**Lung ILC2 proteome after ILC2-specific deletion of the amino acid transporter Slc7a8 in mice**

Slc7a8 encodes LAT2, a light chain that pairs with CD98 to import large neutral and essential amino acids such as leucine. Slc7a8 was deleted selectively in ILC2 by crossing floxed mice with the Il5-driven Red5 Cre line. Lung ILC2 from IL-33-treated knockout and Cre-only control mice were sort-purified and compared.

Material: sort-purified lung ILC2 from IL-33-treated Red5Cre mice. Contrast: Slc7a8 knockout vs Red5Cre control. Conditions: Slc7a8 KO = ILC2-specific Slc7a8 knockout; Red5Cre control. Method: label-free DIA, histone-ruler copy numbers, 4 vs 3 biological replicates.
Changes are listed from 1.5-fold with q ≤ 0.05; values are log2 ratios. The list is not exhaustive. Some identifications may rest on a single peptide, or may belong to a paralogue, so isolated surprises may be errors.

Of 6496 proteins tested, none was higher and 1 lower in “Slc7a8 KO” than in “Red5Cre control”.

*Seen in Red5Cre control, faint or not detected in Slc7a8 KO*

| symbol | protein id | replicates detected |
| --- | --- | --- |
| Slc7a8 | Q9QXW9 | 3/3 |

Slc7a8 was not detected in any knockout sample while it was measured in controls, confirming efficient deletion. The study reported that proteins of cell cycle progression, metabolism and protein translation were perturbed in the absence of either transporter. The replicates are technical replicates of cells pooled from two to three mice each, from a single experiment, and are not independent animals.